Homo sapiens MEGF10 (Multiple epidermal growth factor-like domains protein 10) [Q96KG7]

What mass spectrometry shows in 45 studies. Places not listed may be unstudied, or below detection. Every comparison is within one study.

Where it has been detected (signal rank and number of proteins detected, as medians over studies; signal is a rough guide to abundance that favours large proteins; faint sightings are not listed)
• cerebrospinal fluid [rank 290 of 840 (16 studies, middle half 230 to 330)]
• vitreous humor [rank 300 of 640 (3 studies, 200 to 460)]
• aqueous humor [rank 430 of 1100 (3 studies, 330 to 560)]
• cerebral organoids [rank 2800 of 7500 (3 studies, 2400 to 4600)]
• motor cortex [rank 2000 of 3000 (1 study)]
• frontal cortex [rank 2500 of 4100 (1 study)]
• hippocampus [rank 2900 of 4200 (1 study)]
• iPSC-derived neural cells [rank 4700 of 8300 (1 study)]

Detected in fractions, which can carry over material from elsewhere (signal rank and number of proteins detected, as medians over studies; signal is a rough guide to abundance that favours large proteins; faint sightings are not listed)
• Man-13 embryonic stem cells, culture medium [rank 330 of 2300 (1 study)]
• myotubes, culture medium [rank 390 of 2500 (1 study)]
• iPSC-derived astrocytes, culture medium [rank 550 of 3100 (1 study)]

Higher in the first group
• myelomeningocele vs healthy fetuses — amniotic fluid supernatant from human fetal pregnancies — 3.3× (n=18)
• day 120 vs day 0 of differentiation — human cerebral organoids derived from stem cells — 1.8× (n=4)
• cortical organoids (IDMA medium) vs undifferentiated iPSCs — 10-week cortical organoids differentiated from human induced pluripotent stem cells vs human induced pluripotent stem cells (UCLiOO017-A-1 line) — quantified only in IDMA organoid (n=3)
• day 7 of neuronal differentiation vs undifferentiated iPSCs — human KOLF2.1J iPSCs differentiated into neurons in culture — 2.3× (n=5)
• day 14 of neuronal differentiation vs undifferentiated iPSCs — human KOLF2.1J iPSCs differentiated into neurons in culture — 1.9× (n=5)
• day 21 of neuronal differentiation vs undifferentiated iPSCs — human KOLF2.1J iPSCs differentiated into neurons in culture — 2.1× (n=5)
• day 28 of neuronal differentiation vs undifferentiated iPSCs — human KOLF2.1J iPSCs differentiated into neurons in culture — 1.7× (n=5)
• PMA vs untreated — human MO3.13 oligodendroglial cell line — 1.5× (n=3)
• day 3 vs day 0 of neuronal induction, 2D culture — human ReNcell neural stem cells differentiated into neurons — 3.1× (n=2)
• day 8 vs day 0 of neuronal induction, 2D culture — human ReNcell neural stem cells differentiated into neurons — 2.3× (n=2)
• day 18 vs day 0 of neuronal induction, 2D culture — human ReNcell neural stem cells differentiated into neurons — 1.8× (n=2)
• day 3 vs day 0 of neuronal induction, 3D culture — human ReNcell neural stem cells differentiated into neurons — 2.5× (n=2); this study has 2 more such comparisons

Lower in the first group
• prototypic OROV BeAn infection vs mock — brain organoids derived from human induced pluripotent stem cells — quantified only in Mock (n=3)
• novel reassortant OROV infection vs mock — brain organoids derived from human induced pluripotent stem cells — quantified only in Mock (n=3)
• 0.1% blood spike-in vs no blood — cerebrospinal fluid from human donors — 3.2× (n=4)
• 1% blood spike-in vs no blood — cerebrospinal fluid from human donors — 6× (n=4)
• subarachnoid hemorrhage vs control — cerebrospinal fluid from human patients — 2.2× (n=4)
• induced hepatocytes vs iPSCs, both control — induced hepatocytes differentiated from human iPSCs in culture vs human induced pluripotent stem cells — quantified only in iPSC control (n=5)
• day 1 vs day 0 of neuronal differentiation — H9 human embryonic stem cells differentiating into induced neurons by NGN2 induction — 2.4× (n=2)
• day 2 vs day 0 of neuronal differentiation — H9 human embryonic stem cells differentiating into induced neurons by NGN2 induction — 2.9× (n=2)
• day 4 vs day 0 of neuronal differentiation — H9 human embryonic stem cells differentiating into induced neurons by NGN2 induction — 3.2× (n=2)
• day 6 vs day 0 of neuronal differentiation — H9 human embryonic stem cells differentiating into induced neurons by NGN2 induction — 4.1× (n=2); this study has 3 more such comparisons
• day 7 of neuronal induction vs undifferentiated iPSCs — human iPSC-derived cells carrying doxycycline-inducible NGN2, cultured feeder-free — quantified only in iPSC (n=3)
• day 14 of neuronal induction vs undifferentiated iPSCs — human iPSC-derived cells carrying doxycycline-inducible NGN2, cultured feeder-free — quantified only in iPSC (n=3)
• JC polyomavirus infection (day 28) vs mock infection — small extracellular vesicles from the supernatant of human iPSC-derived astrocytes — 2.5× (n=4)
• TNFα and IL-1β stimulation (14 days) vs unstimulated — small extracellular vesicles from the supernatant of human iPSC-derived astrocytes — 3.2× (n=5)
• TGFb1 (20 ng/ml, 5 h) vs untreated, both with control siRNA — conditioned medium of immortalized Duchenne muscular dystrophy human myotubes — 2.7× (n=3)
• TGFb1 (20 ng/ml, 5 h) vs untreated, both with SETDB1 knockdown — conditioned medium of immortalized Duchenne muscular dystrophy human myotubes — 2.7× (n=3)

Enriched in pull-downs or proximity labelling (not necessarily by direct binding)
• endocytosed biotinylated capture vs control capture, hypoxia — streptavidin pull-downs from patient-derived glioblastoma culture U3047MG — quantified only in Endocytosed hypoxia (n=3)